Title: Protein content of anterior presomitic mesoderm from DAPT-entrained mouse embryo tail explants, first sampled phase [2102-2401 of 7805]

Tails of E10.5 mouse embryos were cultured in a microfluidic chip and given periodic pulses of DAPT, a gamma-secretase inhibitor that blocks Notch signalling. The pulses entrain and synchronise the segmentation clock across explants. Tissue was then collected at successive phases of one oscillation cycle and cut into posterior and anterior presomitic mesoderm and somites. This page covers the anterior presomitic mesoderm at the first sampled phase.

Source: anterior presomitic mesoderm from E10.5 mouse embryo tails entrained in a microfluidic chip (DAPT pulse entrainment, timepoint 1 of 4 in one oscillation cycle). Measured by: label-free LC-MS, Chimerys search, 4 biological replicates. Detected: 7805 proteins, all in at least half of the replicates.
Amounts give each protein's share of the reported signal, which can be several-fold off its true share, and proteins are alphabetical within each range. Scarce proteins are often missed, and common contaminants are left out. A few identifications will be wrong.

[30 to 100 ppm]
Aaas, Aladin
Aarsd1, Alanyl-tRNA editing protein Aarsd1
Abcf3, ATP-binding cassette sub-family F member 3
Acadvl, Very long-chain specific acyl-CoA dehydrogenase, mitochondrial
Acbd3, Acyl-Coenzyme A binding domain containing 3, isoform CRA_b
Acot2, Acyl-coenzyme A thioesterase 2, mitochondrial
Acsl3, Fatty acid CoA ligase Acsl3
Adam10, Disintegrin and metalloproteinase domain-containing protein 10
Ado, 2-aminoethanethiol dioxygenase
Agfg1, Arf-GAP domain and FG repeat-containing protein 1
Aip, AH receptor-interacting protein
Akr1e2, 1,5-anhydro-D-fructose reductase
Akt1, RAC-alpha serine/threonine-protein kinase
Ank3, Ankyrin-3
Ankfy1, Rabankyrin-5
Ankle2, Ankyrin repeat and LEM domain-containing protein 2
Ap1m1, AP-1 complex subunit mu-1
Ap2s1, AP-2 complex subunit sigma
Arhgef1, Rho guanine nucleotide exchange factor 1
Arl8b, ADP-ribosylation factor-like protein 8B
Armc1, Armadillo repeat-containing protein 1
Armc6, Armadillo repeat-containing protein 6
Arvcf, Splicing regulator ARVCF
As3mt, Arsenite methyltransferase
Atf1, Cyclic AMP-dependent transcription factor ATF-1
Atl2, Atlastin-2
Atp1a2, Sodium/potassium-transporting ATPase subunit alpha
Atp1b3, Sodium/potassium-transporting ATPase subunit beta-3
Atp5k, ATP synthase, H+ transporting, mitochondrial F1F0 complex, subunit e
Atp6v1h, V-type proton ATPase subunit H
Bag3, BCL2-associated athanogene 3
Bcat2, Branched-chain-amino-acid aminotransferase
Brd2, Bromodomain-containing protein 2
Brd3, Bromodomain-containing protein 3
Bud23, Uncharacterized protein
Ca14, Carbonic anhydrase 14
Cachd1, VWFA and cache domain-containing protein 1
Camsap1, Calmodulin-regulated spectrin-associated protein 1
Capn1, Calpain-1 catalytic subunit
Capns1, Calpain small subunit 1
Cbfb, Core-binding factor subunit beta
Cbx2, Chromobox protein homolog 2
Ccdc6, Coiled-coil domain-containing protein 6
Ccdc71, Coiled-coil domain-containing protein 71
Ccdc93, Coiled-coil domain-containing protein 93
Ccnb1, Putative uncharacterized protein
Cdc27, Cell division cycle protein 27 homolog
Cdh2, Cadherin-2
Cdkn2aip, CDKN2A-interacting protein
Cep170, Centrosomal protein of 170 kDa
Cgnl1, Cingulin-like protein 1
Chmp5, Charged multivesicular body protein 5
Clasp2, CLIP associating protein 2
Clip2, CAP-Gly domain-containing linker protein 2
Cmas, Cytidine monophospho-N-acetylneuraminic acid synthetase
Cmtr1, Cap-specific mRNA (nucleoside-2'-O-)-methyltransferase 1
Cnot9, CCR4-NOT transcription complex subunit 9
Cnpy4, Protein canopy homolog 4
Col4a2, Collagen alpha-2(IV) chain
Cops7a, COP9 signalosome complex subunit 7a
Cops7b, COP9 signalosome complex subunit 7b
Coro7, Coronin-7
Creld2, Protein disulfide isomerase Creld2
Cstb, Cystatin-B
Ctc1, CST complex subunit CTC1
Ctdp1, Putative uncharacterized protein
Cth, Cystathionine gamma-lyase
Ctsa, Carboxypeptidase
Ctsl, Procathepsin L
Cul4a, Cullin-4A
Cwc15, Spliceosome-associated protein CWC15 homolog
Czib, CXXC motif containing zinc binding protein
Dcaf7, DDB1- and CUL4-associated factor 7
Ddx52, Probable ATP-dependent RNA helicase DDX52
Ddx56, DEAD (Asp-Glu-Ala-Asp) box polypeptide 56
Denr, Density-regulated protein
Dera, Deoxyribose-phosphate aldolase
Dll1, Delta-like protein 1
Dll3, Delta-like protein 3
Dmap1, DNA methyltransferase 1-associated protein 1
Dnajc11, DnaJ homolog subfamily C member 11
Dnph1, 5-hydroxymethyl-dUMP N-hydrolase
Dock9, Dedicator of cytokinesis protein 9
Dync1li2, Cytoplasmic dynein 1 light intermediate chain 2
Dynlrb1, Dynein light chain roadblock
Eef1e1, Eukaryotic translation elongation factor 1 epsilon-1
Eefsec, Selenocysteine-specific elongation factor
Eloa, Elongin-A
Elp4, Elongator complex protein 4
Emc2, MKIAA0103 protein
Emg1, EMG1 nucleolar protein homolog (S. cerevisiae), isoform CRA_a
Emilin1, Putative uncharacterized protein
Ensa, Alpha-endosulfine
Eny2, Transcription and mRNA export factor ENY2
Exosc1, Exosome complex component CSL4
Exosc5, Exosome complex component RRP46
Exosc9, Exosome complex component RRP45
Faf1, FAS-associated factor 1
Faf2, FAS-associated factor 2
Fam136a, Protein FAM136A
Farp1, FERM, ARHGEF and pleckstrin domain-containing protein 1
Fbln2, Fibulin-2
Fhl3, Four and a half LIM domains protein 3
Fis1, Mitochondrial fission 1 protein
Foxc1, Forkhead box protein C1
Fyttd1, UAP56-interacting factor
Gale, UDP-glucose 4-epimerase
Gbf1, Golgi-specific brefeldin A-resistance guanine nucleotide exchange factor 1
Gigyf2, GRB10-interacting GYF protein 2
Git1, ARF GTPase-activating protein GIT1
Glrx5, Glutaredoxin-related protein 5, mitochondrial
Gm10653, Small ribosomal subunit protein uS5
Gosr2, Golgi SNAP receptor complex member 2
Gpatch8, G patch domain-containing protein 8
Gpkow, G-patch domain and KOW motifs-containing protein
Gpsm1, G-protein-signaling modulator 1
Gpx4, Glutathione peroxidase
Grsf1, G-rich sequence factor 1
Gtf2e1, General transcription factor IIE subunit 1
Gtf2f2, General transcription factor IIF subunit 2
Gtf3c2, General transcription factor 3C polypeptide 2
Gusb, Beta-glucuronidase
Gxylt1, Glucoside xylosyltransferase 1
H1f3, H15 domain-containing protein
H2ax, Histone H2AX
H2bc26, Histone H2B type 3-B
Hexim1, Protein HEXIM1
Hmox2, Heme oxygenase 2
Hpf1, Histone PARylation factor 1
Hspa13, Heat shock 70 kDa protein 13
Hspb1, Hspb1 protein
Htt, Huntingtin
Igfbp2, Insulin-like growth factor-binding protein 2
Igfbp5, Insulin-like growth factor binding protein 5, isoform CRA_a
Inppl1, Phosphatidylinositol 3,4,5-trisphosphate 5-phosphatase 2
Ints15, Integrator complex subunit 15
Irf2bp2, Interferon regulatory factor 2-binding protein 2
Isoc1, Isochorismatase domain-containing protein 1
Ivns1abp, Influenza virus NS1A-binding protein homolog
Kat7, Histone acetyltransferase KAT7
Kdm1b, Lysine-specific histone demethylase 1B
Kif22, Kinesin-like protein KIF22
Krr1, KRR1 small subunit processome component homolog
Lhpp, Phospholysine phosphohistidine inorganic pyrophosphate phosphatase
Llgl1, Lethal(2) giant larvae protein homolog 1
Lmna, Prelamin-A/C
Lxn, Latexin
Map3k4, Mitogen-activated protein kinase kinase kinase 4
Mapk8, Mitogen-activated protein kinase
Mark3, MAP/microtubule affinity-regulating kinase 3
Mepce, 7SK snRNA methylphosphate capping enzyme
Mia2, Melanoma inhibitory activity protein 2
Mlh1, DNA mismatch repair protein Mlh1
Mpst, 3-mercaptopyruvate sulfurtransferase
Mre11a, Meiotic recombination 11 homolog A (S. cerevisiae), isoform CRA_c
Mrpl11, Large ribosomal subunit protein uL11m
Mrpl24, Large ribosomal subunit protein uL24m
Mrpl39, Large ribosomal subunit protein mL39
Mrpl45, Large ribosomal subunit protein mL45
Mrps22, Small ribosomal subunit protein mS22
Mrps23, Small ribosomal subunit protein mS23
Mrps27, Small ribosomal subunit protein mS27
Mrps7, Small ribosomal subunit protein uS7m
Mrps9, Mitochondrial ribosomal protein S9, isoform CRA_b
Msto1, Protein misato homolog 1
Mt1, Metallothionein-1
Mt2, Metallothionein-2
Mtor, Serine/threonine-protein kinase mTOR
Mtr, Methionine synthase
Naxd, ATP-dependent (S)-NAD(P)H-hydrate dehydratase
Ndc80, Kinetochore protein NDC80 homolog
Ndufa7, NADH dehydrogenase [ubiquinone] 1 alpha subcomplex subunit 7
Ndufa9, NADH dehydrogenase [ubiquinone] 1 alpha subcomplex subunit 9, mitochondrial
Ndufb4, Ndufb4 protein
Ndufb9, NADH dehydrogenase [ubiquinone] 1 beta subcomplex subunit 9
Ndufs6, NADH dehydrogenase [ubiquinone] iron-sulfur protein 6, mitochondrial
Nip7, 60S ribosome subunit biogenesis protein NIP7 homolog
Nipsnap2, Protein NipSnap homolog 2
Nmd3, 60S ribosomal export protein NMD3
Nol9, Polynucleotide 5'-hydroxyl-kinase NOL9
Nop10, H/ACA ribonucleoprotein complex subunit 3
Nrp2, Neuropilin-2
Nub1, NEDD8 ultimate buster 1
Nudt16l1, Tudor-interacting repair regulator protein
Nup43, Nucleoporin Nup43
Obi1, RIKEN cDNA 2610206B13, isoform CRA_b
Osbp, Oxysterol-binding protein 1
Osgep, Probable tRNA N6-adenosine threonylcarbamoyltransferase
Otud4, OTU domain-containing protein 4
Paip1, Polyadenylate-binding protein-interacting protein 1
Pals2, Membrane protein, palmitoylated 6 (MAGUK p55 subfamily member 6)
Pard3, Par-3 (Partitioning defective 3) homolog (C. elegans)
Patz1, POZ (BTB) and AT hook-containing zinc finger 1
Pcnt, Pericentrin
Pdcl3, Phosducin-like protein 3
Pdhx, Pyruvate dehydrogenase protein X component, mitochondrial
Pex10, Peroxisome biogenesis factor 10
Pfdn4, Prefoldin subunit 4
Pgm2, Phosphopentomutase
Phax, Phosphorylated adapter RNA export protein
Phf14, PHD finger protein 14
Pla2g7, Platelet-activating factor acetylhydrolase
Plod3, Multifunctional procollagen lysine hydroxylase and glycosyltransferase LH3
Poglut1, Protein O-glucosyltransferase 1
Pola2, DNA polymerase alpha subunit B
Pold2, DNA polymerase delta subunit 2
Polr2g, DNA-directed RNA polymerase II subunit RPB7
Ppm1b, Ppm1b protein
Prim1, DNA primase small subunit
Prkcd, Protein kinase C delta type
Psme4, Proteasome activator complex subunit 4
Ptcd3, Small ribosomal subunit protein mS39
Ptn, Pleiotrophin
Ptprf, Receptor-type tyrosine-protein phosphatase F
Ptrh2, Peptidyl-tRNA hydrolase 2, mitochondrial
Pus10, tRNA pseudouridine synthase Pus10
Pxn, Paxillin
Pym1, Partner of Y14 and mago
Qdpr, Dihydropteridine reductase
Rab3gap1, Putative uncharacterized protein
Rbfox2, RNA binding protein fox-1 homolog 2
Rbm15b, Putative RNA-binding protein 15B
Rbm19, Probable RNA-binding protein 19
Rbmx, RNA-binding motif protein, X chromosome
Rcl1, RNA 3'-terminal phosphate cyclase-like protein
Rexo4, RNA exonuclease 4
Rheb, GTP-binding protein Rheb
Ror2, Putative uncharacterized protein
Rpa3, Replication protein A 14 kDa subunit
Rps27l, Small ribosomal subunit protein eS27-like
Rtca, Uncharacterized protein
Saal1, Protein SAAL1
Sbno1, Protein strawberry notch homolog 1
Scaf8, SR-related and CTD-associated factor 8
Sdad1, Protein SDA1 homolog
Sec11a, Signal peptidase complex catalytic subunit SEC11
Sec24b, Sec24 related gene family, member B (S. cerevisiae)
Selenbp1, Methanethiol oxidase
Setd2, Histone-lysine N-methyltransferase SETD2
Sh3glb1, Endophilin-B1
Sirt1, Sir2alpha
Slc12a2, Solute carrier family 12 member 2
Slc15a4, Solute carrier family 15 member 4
Slc25a10, Mitochondrial dicarboxylate carrier
Smarcc2, SWI/SNF complex subunit SMARCC2
Smpd4, Sphingomyelin phosphodiesterase 4
Snx27, Sorting nexin-27
Spag9, JNK-interacting leucine zipper protein long form
Spin1, Spindlin-1
Spout1, 28S rRNA (uridine-N(3))-methyltransferase
Sptlc1, Serine palmitoyltransferase 1
Srbd1, S1 RNA-binding domain-containing protein 1
Src, Proto-oncogene tyrosine-protein kinase Src
Sulf2, MKIAA1247 protein
Sun2, SUN domain-containing protein 2
Tax1bp1, Tax1-binding protein 1 homolog
Tbc1d13, TBC1 domain family member 13
Tbc1d17, Putative uncharacterized protein
Tcf12, Transcription factor 12
Tdrd3, Tudor domain-containing protein 3
Thoc7, THO complex subunit 7 homolog
Thumpd3, tRNA (guanine(6)-N(2))-methyltransferase THUMP3
Timeless, Protein timeless homolog
Tm9sf2, Transmembrane 9 superfamily member 2
Tma16, Translation machinery-associated protein 16
Tmed2, Transmembrane emp24 domain-containing protein 2
Tmx1, Thioredoxin-related transmembrane protein 1
Topbp1, DNA topoisomerase 2-binding protein 1
Tor1aip1, Torsin-1A-interacting protein 1
Trio, Triple functional domain protein
Trps1, Zinc finger transcription factor Trps1
Tubgcp3, Gamma-tubulin complex component 3
Ufc1, Ubiquitin-fold modifier-conjugating enzyme 1
Upf2, Regulator of nonsense transcripts 2
Uqcr10, Putative uncharacterized protein
Utp4, U3 small nucleolar RNA-associated protein 4 homolog
Utp6, U3 small nucleolar RNA-associated protein 6 homolog
Vcam1, Vascular cell adhesion protein 1
Vps26b, Vacuolar protein sorting-associated protein 26B
Vwa8, von Willebrand factor A domain-containing protein 8
Wasl, Wiskott-Aldrich syndrome-like (Human)
Wdr33, pre-mRNA 3' end processing protein WDR33
Wdr46, WD repeat-containing protein 46
Wdr48, WD repeat-containing protein 48
Wdr74, WD repeat-containing protein 74
Wls, Protein wntless homolog
Wtap, MCG16685, isoform CRA_d
Xpo4, Exportin-4
Xpot, Exportin-T
Yap1, Transcriptional coactivator YAP1
Ythdf1, YTH domain family 1, isoform CRA_a
Zc3h14, Zinc finger CCCH domain-containing protein 14
Zc3hc1, Zinc finger C3HC-type protein 1
Zcchc3, Zinc finger CCHC domain-containing protein 3
Zcchc8, Zinc finger CCHC domain-containing protein 8
Zmat2, Zinc finger matrin-type protein 2
Znf512, Zinc finger protein 512
Znf516, Zinc finger protein 516
Zw10, Centromere/kinetochore protein zw10 homolog
Zwint, Outer kinetochore KNL1 complex subunit ZWINT